IGFBP7 Insulin like growth factor binding protein 7, Canis lupus

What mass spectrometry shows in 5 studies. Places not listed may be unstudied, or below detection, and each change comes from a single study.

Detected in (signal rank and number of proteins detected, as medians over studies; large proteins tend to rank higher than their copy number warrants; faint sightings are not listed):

cerebrospinal fluid	rank 100 of 1000 (1 study)
mammary tumor	rank 990 of 2000 (1 study)
endothelial colony-forming cells	rank 4200 of 7200 (1 study)

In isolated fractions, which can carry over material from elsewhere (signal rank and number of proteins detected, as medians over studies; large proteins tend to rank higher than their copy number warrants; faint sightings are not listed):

MDCK cells, extracellular vesicles	rank 48 of 780 (1 study)
cerebrospinal fluid, depleted of abundant proteins	rank 80 of 1100 (1 study)
adipose-derived mesenchymal stem cells, culture medium	rank 74 of 770 (1 study)
cerebrospinal fluid, SEC fraction 5	rank 240 of 1200 (1 study)
cerebrospinal fluid, extracellular vesicles	rank 340 of 1300 (1 study)

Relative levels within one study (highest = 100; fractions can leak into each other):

fractions of cerebrospinal fluid: depleted of abundant proteins 100, whole 63, SEC fraction 5 8, extracellular vesicles 6, down to SEC fraction 4 2

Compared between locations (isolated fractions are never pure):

pooled cerebrospinal fluid from dogs | SEC fraction 3 (EV-enriched) vs intact CSF | 8.1x lower (n=3)